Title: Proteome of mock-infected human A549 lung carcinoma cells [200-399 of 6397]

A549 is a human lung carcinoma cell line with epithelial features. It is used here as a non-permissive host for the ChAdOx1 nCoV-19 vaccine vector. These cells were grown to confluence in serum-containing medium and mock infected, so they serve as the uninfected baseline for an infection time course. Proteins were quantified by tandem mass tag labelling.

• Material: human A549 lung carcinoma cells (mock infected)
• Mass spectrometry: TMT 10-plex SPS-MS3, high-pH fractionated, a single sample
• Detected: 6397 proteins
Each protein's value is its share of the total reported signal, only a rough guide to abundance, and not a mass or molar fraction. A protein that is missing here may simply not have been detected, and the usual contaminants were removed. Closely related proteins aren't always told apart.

GART: 0.075%; PAICS: 0.075%; SF3B2: 0.075%; EIF4G2: 0.075%; ITGB1: 0.075%; LARS1: 0.074%; TJP1: 0.074%; CCT6A: 0.074%; PSMD1: 0.074%; YWHAG: 0.074%; IPO7: 0.073%; SMC4: 0.073%; GOLGA4: 0.073%; STAT1: 0.073%; FLII: 0.072%; ATP1A1: 0.072%.
MSH6: 0.072%; MVP: 0.072%; GSTP1: 0.072%; ANXA5: 0.072%; RPS19: 0.072%; ATIC: 0.071%; PSMC1: 0.07%; COPB1: 0.07%; CSDE1: 0.07%; PSMC3: 0.07%; PPA1: 0.07%; IMPDH2: 0.07%; NUDC: 0.07%; PTGR1: 0.069%; IDH1: 0.069%; AP2B1: 0.069%.
ASPH: 0.068%; RPL7A: 0.068%; UBA2: 0.067%; CACYBP: 0.067%; IGF2BP1: 0.067%; DDB1: 0.066%; NONO: 0.066%; MYO1C: 0.066%; XRN2: 0.066%; USP7: 0.065%; HNRNPA1: 0.065%; GOT2: 0.065%; TUBA4A: 0.065%; LRRC59: 0.065%; EEF1B2: 0.065%; HADHB: 0.065%.
DNMT1: 0.064%; HNRNPD: 0.064%; PRDX6: 0.064%; MCM6: 0.064%; UCHL1: 0.064%; EIF3CL: 0.064%; MTREX: 0.064%; NSUN2: 0.064%; RPS10: 0.063%; RPL10A: 0.063%; RANGAP1: 0.063%; HNRNPUL2: 0.063%; HDGF: 0.063%; TRIM28: 0.063%; H3-7: 0.063%; GANAB: 0.062%.
AKR1C2: 0.062%; SF3B3: 0.062%; GARS1: 0.062%; SFPQ: 0.062%; SSRP1: 0.062%; PSAT1: 0.062%; FUBP1: 0.061%; KPNA2: 0.061%; MCM2: 0.061%; DARS1: 0.061%; RPN1: 0.061%; TNKS1BP1: 0.061%; MCM5: 0.061%; GSR: 0.061%; RPL6: 0.061%; CALU: 0.061%.
EFTUD2: 0.061%; ADAR: 0.06%; VARS1: 0.06%; GSPT1: 0.06%; RUVBL2: 0.06%; TNPO1: 0.06%; RPL13A: 0.059%; MCM3: 0.059%; HNRNPUL1: 0.059%; GMPS: 0.059%; DDX5: 0.059%; ABCC1: 0.059%; COPB2: 0.059%; TRIP12: 0.059%; NARS1: 0.059%; MCM7: 0.059%.
BAZ1B: 0.059%; MDH1: 0.059%; GEMIN5: 0.059%; CPLX2: 0.059%; PSMD3: 0.058%; RPL7: 0.058%; LTA4H: 0.058%; RPL23A: 0.058%; VPS13C: 0.058%; HSPA2: 0.058%; EIF3E: 0.058%; CTNNA1: 0.057%; PDS5A: 0.057%; POR: 0.057%; TPM1: 0.057%; CTTN: 0.057%.
CLIC1: 0.057%; CTPS1: 0.057%; HEATR1: 0.057%; IDE: 0.057%; CNOT1: 0.057%; MYO18A: 0.056%; DSTN: 0.056%; SMCHD1: 0.056%; TNS3: 0.056%; SRRT: 0.056%; PDIA6: 0.056%; TRAP1: 0.056%; FSCN1: 0.056%; RPLP2: 0.056%; CARS1: 0.056%; FARSB: 0.056%.
CS: 0.056%; GTPBP4: 0.055%; KHSRP: 0.055%; LASP1: 0.055%; RAB10: 0.055%; SAFB: 0.055%; PSMD11: 0.055%; CKAP4: 0.055%; PYGL: 0.055%; EIF3B: 0.055%; HNRNPAB: 0.055%; RECQL: 0.055%; TGM2: 0.054%; NUP93: 0.054%; NAT10: 0.054%; RPL30: 0.054%.
PSMC5: 0.053%; NUP205: 0.053%; RPS6: 0.053%; MYH10: 0.053%; HECTD1: 0.053%; KARS1: 0.053%; AIFM1: 0.053%; ASNS: 0.052%; MARS1: 0.052%; CHORDC1: 0.052%; BCAP31: 0.052%; PHB2: 0.052%; BIRC6: 0.052%; PSMA4: 0.051%; SEPTIN9: 0.051%; CYFIP1: 0.051%.
PSMD12: 0.051%; PPIB: 0.051%; THRAP3: 0.051%; MSH2: 0.051%; S100A6: 0.051%; HSPA4L: 0.051%; EIF2S2: 0.051%; RPAP3: 0.051%; TOP2B: 0.051%; IARS2: 0.051%; TOMM70: 0.051%; HNRNPL: 0.051%; CAPN2: 0.05%; KYNU: 0.05%; RRP12: 0.05%; NASP: 0.05%.
STMN1: 0.05%; RTCB: 0.05%; SAE1: 0.05%; RDX: 0.05%; RRM1: 0.05%; YWHAH: 0.05%; ETFA: 0.05%; DHX29: 0.05%; DOCK5: 0.049%; COPG1: 0.049%; UGP2: 0.049%; NUP214: 0.049%; GFPT1: 0.049%; PITRM1: 0.049%; SRP54: 0.049%; RAD23B: 0.049%.
ANP32A: 0.049%; AP2A1: 0.049%; RPS16: 0.049%; ESYT1: 0.048%; TOP1: 0.048%; TP53BP1: 0.048%; LONP1: 0.048%; RPS9: 0.048%.